## RanBP2-type domain-containing protein (Tc00.1047053509733.110) in Trypanosoma cruzi

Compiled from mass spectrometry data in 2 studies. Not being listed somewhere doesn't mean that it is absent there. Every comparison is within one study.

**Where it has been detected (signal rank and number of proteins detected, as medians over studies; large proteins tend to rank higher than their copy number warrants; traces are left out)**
cultured cells  rank 1300 of 1900 (1 study)
amastigotes  rank 2200 of 4700 (1 study)
epimastigotes  rank 3600 of 7500 (1 study)